PSMD3 26S proteasome non-ATPase regulatory subunit 3, Homo sapiens (entries 1 to 281 of 1126)

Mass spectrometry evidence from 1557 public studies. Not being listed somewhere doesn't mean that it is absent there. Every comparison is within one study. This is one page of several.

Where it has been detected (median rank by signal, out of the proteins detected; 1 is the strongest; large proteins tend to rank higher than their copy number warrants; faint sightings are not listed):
- SNU-423 cells  rank 140 of 6600 (1 study)
- iPSC-derived neuronal cells  rank 200 of 7600 (1 study)
- HFFF2 cells (Homo sapiens with Human betaherpesvirus 5)  rank 190 of 6800 (1 study)
- cultured cancer cells  rank 220 of 8300 (1 study)
- Merkel cell carcinoma xenograft tumor (Homo sapiens with Mus musculus)  rank 260 of 11000 (1 study)
- urothelial tumoroids  rank 160 of 3800 (1 study)
- cultured breast cell line  rank 230 of 6900 (1 study)
- ovarian clear cell carcinoma cells  rank 220 of 6100 (1 study)
- OCI-Ly1 cells  rank 260 of 7900 (1 study)
- U1 cells (Homo sapiens with Human immunodeficiency virus 1)  rank 240 of 6400 (1 study)
- PSN1 cells  rank 290 of 8900 (1 study)
- T2 cells  rank 210 of 4700 (1 study)
- A549-hACE2 cells (Homo sapiens with Severe acute respiratory syndrome coronavirus 2)  rank 250 of 6700 (1 study)
- Hep3B2.1-7 cells  rank 250 of 6600 (1 study)
- stem cell-derived cerebral organoids  rank 230 of 5600 (1 study)
- HLE-B3 cells  rank 220 of 4600 (1 study)
- A549-hACE2 cells  rank 260 of 6700 (1 study)
- IMR-90 cells  rank 280 of 7500 (1 study)
- GP2d cells  rank 250 of 6200 (1 study)
- GAMG cells  rank 270 of 7000 (2 studies, 220 to 320)
- urothelial tumor cells  rank 200 of 3700 (1 study)
- MEL202 R625G-DEG cells  rank 300 of 7900 (1 study)
- kidney tubular epithelial cells  rank 320 of 9200 (1 study)
- iPSC-derived neural stem cells  rank 130 of 1500 (1 study)
- U251 cells  rank 250 of 5400 (3 studies, 220 to 370)
- BT40 cells  rank 230 of 4600 (1 study)
- low-grade serous ovarian cancer cells  rank 200 of 3400 (1 study)
- midbrain organoids  rank 230 of 4400 (2 studies, 220 to 240)
- K029A cells  rank 280 of 6600 (1 study)
- iPSC-derived neural cells  rank 320 of 8300 (1 study)
- bone marrow stromal stem cells  rank 220 of 3700 (1 study)
- SW480 and SW620 cells  rank 220 of 3700 (1 study)
- olfactory neuroepithelial cells  rank 190 of 2900 (1 study)
- pericytes  rank 290 of 6500 (1 study)
- iPSC-derived neural stem cells (Homo sapiens with Dengue virus)  rank 140 of 1500 (1 study)
- mesangial cells  rank 300 of 6800 (1 study)
- HCCLM3 cells  rank 280 of 5800 (1 study)
- MRC-5 cells (Homo sapiens with Simian adenovirus Y25 with Severe acute respiratory syndrome coronavirus 2)  rank 290 of 5900 (1 study)
- liver sinusoidal endothelial cells  rank 310 of 6800 (1 study)
- mammary epithelial and breast cancer cell lines  rank 240 of 4300 (1 study)
- 293T cells (Homo sapiens with Severe acute respiratory syndrome coronavirus 2)  rank 330 of 7600 (1 study)
- A549 cells (Homo sapiens with Simian adenovirus Y25 with Severe acute respiratory syndrome coronavirus 2)  rank 300 of 6400 (1 study)
- A549 cells (Homo sapiens with Human adenovirus C serotype 5)  rank 280 of 5600 (1 study)
- placenta barrier model  rank 320 of 7000 (1 study)
- SW1990 cells  rank 320 of 7000 (1 study)
- Kasumi-1 cells  rank 260 of 4500 (3 studies, 220 to 480)
- cortical organoids  rank 280 of 4800 (5 studies, 140 to 520)
- lymphoblastoid cells  rank 240 of 3600 (2 studies, 220 to 270)
- cancer cell lines  rank 340 of 6900 (2 studies, 330 to 350)
- HepAD38 cells  rank 270 of 4400 (1 study)
- WM239A cells  rank 350 of 7200 (1 study)
- medulloblastoma tumor  rank 380 of 8300 (1 study)
- fibroblasts (Homo sapiens with Human betaherpesvirus 5)  rank 350 of 6900 (1 study)
- SNU-C5 cells (Homo sapiens with Escherichia coli)  rank 410 of 9100 (1 study)
- TIG-3 cells  rank 350 of 6700 (1 study)
- embryoid bodies  rank 360 of 7200 (1 study)
- cervical squamous cell carcinoma cells  rank 340 of 6300 (1 study)
- iPSC-derived astrocytes (Homo sapiens with JC polyomavirus)  rank 380 of 7600 (1 study)
- KMS-34 cells  rank 300 of 4700 (1 study)
- HFFF2 cells  rank 360 of 6700 (1 study)
- A549 cells (Homo sapiens with Influenza B virus)  rank 330 of 5300 (1 study)
- MOLT-4 cells  rank 330 of 5600 (2 studies, 320 to 340)
- oocytes  rank 200 of 1900 (1 study)
- SNU-C5 cells  rank 400 of 8000 (1 study)
- OE33 cells  rank 310 of 4600 (2 studies, 71 to 540)
- embryonic stem cells  rank 390 of 7100 (6 studies, 280 to 1000)
- OV81.2 cells  rank 390 of 7200 (1 study)
- LS180 cells  rank 480 of 11000 (1 study)
- SKOV3-IP1 cells  rank 370 of 6300 (1 study)
- iPSC-derived cardioids  rank 320 of 4600 (1 study)
- H1299 cells  rank 400 of 7300 (3 studies, 330 to 940)
- iPSC-derived cardiac cells  rank 390 of 6800 (1 study)
- GSC456 glioblastoma stem cells  rank 400 of 7000 (1 study)
- iPSC-derived retinal pigment epithelium  rank 410 of 7600 (1 study)
- telencephalic organoids  rank 370 of 5900 (1 study)
- TEX cells  rank 400 of 6800 (1 study)
- TT cells  rank 440 of 8100 (1 study)
- SaOS-2 cells  rank 360 of 5400 (2 studies, 350 to 370)
- 293T cells  rank 360 of 5400 (2 studies, 340 to 380)
- organotypic epidermis  rank 400 of 6700 (1 study)
- HFFF-TERT fibroblasts (Homo sapiens with Human betaherpesvirus 5)  rank 410 of 7000 (2 studies, 340 to 480)
- Flp-In T-REx 293 cells  rank 450 of 8300 (1 study)
- synovial membrane  rank 420 of 7000 (1 study)
- SU.86.86 cells  rank 440 of 7900 (1 study)
- skin organoid epidermis  rank 420 of 7100 (1 study)
- ABC-1 cells  rank 290 of 3300 (1 study)
- brain microvascular endothelial cells  rank 350 of 4900 (5 studies, 300 to 890)
- LS1034 cells  rank 450 of 7900 (1 study)
- iPSC-derived neural stem cells (Homo sapiens with Zika virus)  rank 200 of 1500 (1 study)
- NT2-D1 cells  rank 360 of 4800 (1 study)
- glioma stem cells  rank 430 of 7000 (3 studies, 350 to 640)
- Huh7 cells (Homo sapiens with MERS coronavirus)  rank 430 of 6900 (1 study)
- SF188 cells  rank 270 of 2800 (1 study)
- COR-L24 cells  rank 480 of 8500 (1 study)
- 1321N1 cells  rank 550 of 11000 (1 study)
- thymus  rank 290 of 3100 (1 study)
- OKF6/TERT1 cells  rank 340 of 4100 (1 study)
- OECM-1 cells  rank 430 of 6700 (1 study)
- UPMD2 cells  rank 300 of 3200 (1 study)
- pancreatic neuroendocrine neoplasm  rank 450 of 7000 (1 study)
- A375R cells  rank 400 of 5600 (1 study)
- bone marrow mesenchymal stem cells  rank 340 of 4000 (3 studies, 310 to 670)
- Caco-2 cells (Homo sapiens with Severe acute respiratory syndrome coronavirus 2)  rank 390 of 5100 (4 studies, 310 to 460)
- SCC13 cells  rank 360 of 4400 (1 study)
- fibroblasts (Homo sapiens with human cytomegalovirus)  rank 440 of 6600 (1 study)
- cerebral organoids  rank 410 of 5700 (8 studies, middle half 310 to 500)
- LN-18 cells  rank 260 of 2300 (1 study)
- double-positive cells  rank 410 of 5800 (1 study)
- dermal lymphatic endothelial cells  rank 370 of 4600 (1 study)
- neurons  rank 420 of 5800 (1 study)
- RKO cells  rank 400 of 5200 (9 studies, middle half 340 to 440)
- endothelial cells  rank 360 of 4300 (1 study)
- MDA-MB-231-LM2 cells  rank 420 of 5600 (1 study)
- Calu-3 cells (Homo sapiens with Severe acute respiratory syndrome coronavirus 2)  rank 480 of 7400 (4 studies, 230 to 740)
- THP-1 cells (Homo sapiens with Semliki Forest virus)  rank 390 of 4900 (1 study)
- KM12L4a cells  rank 420 of 5600 (1 study)
- A1847 cells  rank 370 of 4400 (1 study)
- medulloblastoma  rank 500 of 7700 (2 studies, 370 to 620)
- Calu-3 cells  rank 490 of 7400 (2 studies, 240 to 730)
- SW480 cells  rank 460 of 6500 (9 studies, middle half 340 to 640)
- BxPC-3 cells  rank 330 of 3300 (3 studies, 330 to 740)
- trophectoderm-like cells  rank 530 of 8600 (1 study)
- osteoblasts  rank 480 of 7100 (1 study)
- NCH82 cells  rank 290 of 2600 (1 study)
- pericytes (Homo sapiens with Human immunodeficiency virus 1 with Severe acute respiratory syndrome coronavirus 2)  rank 460 of 6500 (1 study)
- MCF7 and T47D cells  rank 500 of 7400 (1 study)
- metastatic pancreatic ductal adenocarcinoma tumor  rank 480 of 7000 (1 study)
- differentiated neural progenitor cells  rank 450 of 5900 (1 study)
- A-498 cells  rank 420 of 5300 (2 studies, 360 to 490)
- SiHa cells (Homo sapiens with Human papillomavirus type 16)  rank 360 of 3900 (1 study)
- HMy2.C1R cells  rank 510 of 7700 (1 study)
- osteosarcoma cells  rank 490 of 7100 (1 study)
- A375 cells  rank 440 of 5600 (16 studies, middle half 320 to 540)
- JeKo-1 cells  rank 440 of 5500 (1 study)
- NALM-6 cells  rank 530 of 8100 (1 study)
- A549 cells (Homo sapiens with Influenza A virus)  rank 490 of 7100 (4 studies, 330 to 720)
- QBI-293 cells  rank 490 of 7000 (1 study)
- RMG-1 cells  rank 300 of 2500 (1 study)
- KBM-7 cells  rank 510 of 7500 (1 study)
- pleura  rank 440 of 5500 (1 study)
- Huh7 cells (Homo sapiens with SARS coronavirus)  rank 470 of 6500 (1 study)
- C-28/I2 cells  rank 360 of 3800 (1 study)
- T-REx-293 cells  rank 500 of 7100 (2 studies, 350 to 650)
- SK-N-BE(2) cells (Homo sapiens with Human alphaherpesvirus 3)  rank 440 of 5600 (1 study)
- A549 cells  rank 470 of 6200 (33 studies, middle half 390 to 640)
- MNT-1 cells  rank 450 of 5800 (2 studies, 260 to 640)
- cartilage chondrocytes  rank 330 of 3100 (1 study)
- NCI-H1568 cells  rank 510 of 7200 (1 study)
- cholangiocytes  rank 520 of 7500 (1 study)
- BT-474 cells  rank 460 of 5800 (4 studies, 160 to 600)
- HPNE cells  rank 420 of 4900 (1 study)
- bladder cancer cell lines  rank 420 of 4900 (1 study)
- RERF-LC-KJ cells  rank 340 of 3300 (1 study)
- HFF-1 cells (Homo sapiens with Human betaherpesvirus 5)  rank 430 of 5100 (1 study)
- H4 neuroglioma cells  rank 360 of 3500 (1 study)
- KYSE-270 cells  rank 550 of 8300 (1 study)
- SIG-M5 cells  rank 460 of 5800 (1 study)
- astrocytes (Homo sapiens with Severe acute respiratory syndrome coronavirus 2)  rank 450 of 5600 (1 study)
- pericytes (Homo sapiens with Severe acute respiratory syndrome coronavirus 2)  rank 490 of 6500 (1 study)
- THP-1 macrophages (Homo sapiens with Vaccinia virus)  rank 510 of 7200 (1 study)
- lentoid bodies  rank 570 of 8700 (1 study)
- fibroblasts (Homo sapiens with Murine respirovirus)  rank 520 of 7300 (1 study)
- U937 cells  rank 450 of 5400 (6 studies, 210 to 1100)
- hepatic stellate cells  rank 490 of 6400 (1 study)
- SUM159PT cells  rank 460 of 5600 (6 studies, 310 to 580)
- DKFZ-BT40 cells  rank 460 of 5600 (1 study)
- NB1 cells  rank 560 of 8300 (2 studies, 300 to 820)
- articular chondrocytes  rank 520 of 7200 (1 study)
- HCT116 cells  rank 440 of 5100 (34 studies, middle half 310 to 570)
- Hs 578T cells  rank 470 of 5600 (2 studies, 450 to 480)
- giant cell tumor of bone cells  rank 520 of 7000 (1 study)
- NCI-H838 cells  rank 350 of 3100 (1 study)
- U-87 MG cells  rank 450 of 5200 (4 studies, 70 to 1200)
- patient-derived tumoroids  rank 510 of 6600 (1 study)
- enteroids  rank 500 of 6300 (1 study)
- A549 cells (Homo sapiens with Severe acute respiratory syndrome coronavirus 2)  rank 400 of 4100 (4 studies, 340 to 570)
- neural stem cells  rank 580 of 8400 (2 studies, 420 to 730)
- ERα-CALUX cells  rank 430 of 4700 (1 study)
- K562 cells  rank 480 of 5900 (24 studies, middle half 300 to 620)
- 2102Ep cells  rank 360 of 3200 (1 study)
- A673 cells  rank 490 of 5900 (2 studies, 450 to 530)
- pancreatic stellate cells  rank 420 of 4200 (1 study)
- reticulocytes  rank 220 of 1200 (1 study)
- monocytes (Homo sapiens with Zika virus)  rank 340 of 2800 (1 study)
- tumor  rank 510 of 6200 (1 study)
- lung microvascular endothelial cells  rank 440 of 4600 (1 study)
- hTERT RPE-1 cells  rank 540 of 7100 (3 studies, 530 to 570)
- induced neurons  rank 490 of 5900 (5 studies, 310 to 1300)
- MelJuSo cells  rank 460 of 5000 (2 studies, 370 to 550)
- Expi293F cells  rank 380 of 3400 (1 study)
- KM12 cells  rank 480 of 5500 (2 studies, 440 to 520)
- LM2 cells  rank 560 of 7400 (1 study)
- induced pluripotent stem cells  rank 540 of 7000 (20 studies, middle half 400 to 660)
- CHLA-266 cells  rank 340 of 2700 (1 study)
- HAP1 cells  rank 550 of 7000 (12 studies, middle half 430 to 660)
- WaGa cells (Homo sapiens with Merkel cell polyomavirus)  rank 420 of 4200 (1 study)
- adipocytes  rank 400 of 3700 (2 studies, 390 to 420)
- iPSC-derived dopaminergic neurons  rank 620 of 8800 (1 study)
- valve interstitial cells  rank 580 of 7600 (1 study)
- OCI-AML5 cells  rank 510 of 5900 (1 study)
- limbal epithelial stem cells  rank 420 of 4100 (1 study)
- JJN-3 cells  rank 610 of 8400 (1 study)
- pancreatic duct-like organoids  rank 480 of 5200 (2 studies, 440 to 520)
- dermal microvascular endothelial cells  rank 540 of 6700 (2 studies, 390 to 700)
- MDA-MB-231 cells  rank 440 of 4300 (38 studies, middle half 320 to 570)
- ECRF24 cells  rank 380 of 3300 (1 study)
- iPSC-derived cortical neurons  rank 500 of 5500 (2 studies, 170 to 820)
- HEK293A cells  rank 440 of 4400 (1 study)
- astrocytes (Homo sapiens with Human immunodeficiency virus 1 with Severe acute respiratory syndrome coronavirus 2)  rank 500 of 5600 (1 study)
- LNCaP AI cells  rank 550 of 6700 (1 study)
- HUVEC-CS cells  rank 520 of 5900 (1 study)
- LN-229 cells  rank 360 of 2900 (1 study)
- stem cell-derived cardiomyocyte aggregates  rank 420 of 4000 (1 study)
- PeTa cells  rank 410 of 3700 (1 study)
- MRC-5 cells  rank 400 of 3500 (3 studies, 310 to 800)
- SK-MEL-28 cells  rank 570 of 7000 (2 studies, 550 to 580)
- LNCaP-abl cells  rank 290 of 1900 (1 study)
- MKL-1 cells (Homo sapiens with Merkel cell polyomavirus)  rank 420 of 3900 (1 study)
- naive pluripotent stem cells  rank 440 of 4300 (1 study)
- VCaP cells  rank 540 of 6300 (2 studies, 290 to 780)
- trophoblast stem cells  rank 490 of 5200 (2 studies, 370 to 620)
- MEG-01 cells  rank 580 of 7300 (2 studies, 570 to 600)
- colorectal cancer organoids  rank 540 of 6200 (3 studies, 240 to 780)
- HFFF-TERT fibroblasts (Homo sapiens with Vaccinia virus)  rank 570 of 6900 (2 studies, 540 to 600)
- HFFF-TERT fibroblasts  rank 570 of 6900 (2 studies, 530 to 610)
- N/TERT keratinocytes  rank 470 of 4700 (1 study)
- MDA-MB-468 cells  rank 520 of 5600 (5 studies, 450 to 740)
- BJ-5ta cells  rank 550 of 6400 (1 study)
- EA.hy926 cells  rank 610 of 7900 (2 studies, 340 to 880)
- 1BR3-hTERT cells  rank 600 of 7400 (1 study)
- MM6 cells  rank 530 of 5900 (1 study)
- bone marrow-derived mesenchymal stromal cells  rank 180 of 650 (1 study)
- Ramos cells  rank 460 of 4500 (5 studies, 360 to 720)
- KM12SM cells  rank 570 of 6700 (1 study)
- SKM-1 cells  rank 540 of 6000 (1 study)
- SH-SY5Y cells  rank 580 of 7100 (16 studies, middle half 380 to 770)
- ML-2 cells  rank 530 of 5800 (1 study)
- iPSC-derived myoblasts  rank 530 of 5700 (1 study)
- SD-1 cells  rank 530 of 5700 (1 study)
- ChiPS4 cells  rank 440 of 3900 (1 study)
- peripheral blood mononuclear cells  rank 540 of 5900 (5 studies, 330 to 1300)
- meibomian gland carcinoma cells  rank 430 of 3800 (1 study)
- N/TERT-1 keratinocytes  rank 580 of 6900 (1 study)
- BT-549 cells  rank 540 of 5900 (4 studies, 240 to 880)
- trophectoderm stem cells  rank 390 of 3000 (1 study)
- SUIT-2.028 cells  rank 300 of 1700 (1 study)
- Huh1 cells  rank 540 of 5900 (2 studies, 400 to 690)
- HEK293 cells  rank 530 of 5500 (52 studies, middle half 410 to 740)
- Caco-2 cells  rank 500 of 4900 (6 studies, 140 to 790)
- D283 Med cells  rank 700 of 9600 (1 study)
- WPMY-1 cells  rank 400 of 3100 (1 study)
- UPMM2 cells  rank 390 of 3000 (1 study)
- PNT1A cells  rank 520 of 5300 (1 study)
- HK-2 cells (Homo sapiens with Severe acute respiratory syndrome coronavirus 2)  rank 470 of 4300 (1 study)
- UPMM3 cells  rank 410 of 3200 (1 study)
- MM.1S cells  rank 540 of 5600 (8 studies, middle half 440 to 710)
- U2OS cells  rank 510 of 5000 (19 studies, middle half 390 to 660)
- SW620 cells  rank 510 of 5000 (6 studies, 430 to 760)
- CD4+CCR6+ T cells  rank 510 of 5000 (1 study)
- Caki-2 cells  rank 410 of 3300 (1 study)
- SeAx cells  rank 430 of 3500 (1 study)
- LX-2 cells  rank 620 of 7300 (2 studies, 510 to 730)
- Ewing sarcoma xenograft tumors (Homo sapiens with Mus musculus)  rank 540 of 5600 (1 study)
- HUVEC  rank 560 of 6000 (7 studies, 300 to 940)
- KG-1 cells  rank 560 of 6000 (1 study)
- mesenchymal stem cells  rank 500 of 4800 (4 studies, 460 to 670)
- hepatic progenitor cells  rank 420 of 3400 (1 study)
- OE19 cells  rank 420 of 3200 (1 study)
- tumor pericytes  rank 550 of 5600 (1 study)
- intervertebral disc  rank 270 of 1400 (1 study)
- cortical plate  rank 370 of 2600 (1 study)
- Patu-T cells  rank 390 of 2800 (1 study)
- DAOY cells  rank 570 of 5900 (2 studies, 260 to 870)
- hESC-derived organoids  rank 620 of 7200 (1 study)
- myoblasts  rank 380 of 2700 (2 studies, 310 to 450)
- ARPE-19 cells  rank 600 of 6600 (2 studies, 460 to 740)
- HT-1080 cells  rank 520 of 5000 (5 studies, 320 to 650)
- WI-38 cells  rank 370 of 2500 (1 study)
- H1792 cells  rank 400 of 2900 (1 study)
- LNCaP cells  rank 520 of 5000 (8 studies, middle half 440 to 640)
- astrocytes  rank 470 of 4000 (3 studies, 440 to 590)